# Myo10, Unconventional myosin-X in Rattus norvegicus

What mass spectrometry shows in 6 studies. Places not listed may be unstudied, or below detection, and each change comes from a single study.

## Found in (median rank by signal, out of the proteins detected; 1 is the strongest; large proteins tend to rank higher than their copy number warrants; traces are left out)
- submandibular gland [no. 2100 of 4700 (1 study)]
- INS-1E cells [no. 3400 of 10000 (1 study)]
- heart primordium [no. 3600 of 7200 (1 study)]
- right atrium [no. 3900 of 5700 (1 study)]

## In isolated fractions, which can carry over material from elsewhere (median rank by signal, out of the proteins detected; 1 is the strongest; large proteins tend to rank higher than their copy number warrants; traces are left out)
- L6 myoblasts, membranes [no. 950 of 6200 (1 study)]
- INS-1E cells, nucleus [no. 1600 of 9300 (1 study)]

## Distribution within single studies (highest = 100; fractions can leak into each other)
- fractions of INS-1E cells: nucleus 100, cytoplasm 47, whole 28, membranes 11

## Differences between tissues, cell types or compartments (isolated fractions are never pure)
- membrane fraction vs total lysate, in Rattus norvegicus INS-1E cells: 3.1x lower (n=3)
- nucleus vs total lysate, in Rattus norvegicus INS-1E cells: 3.4x higher (n=3)

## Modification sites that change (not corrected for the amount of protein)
- S2054 phosphorylation (D3ZJP6): hyperosmotic stress vs untreated, in differentiated rat L6 myotubes: 3.8x higher (n=3)
- S961 and/or S964 phosphorylation (D3ZJP6): TPA vs untreated, in differentiated rat L6 myotubes: 16x lower (n=3)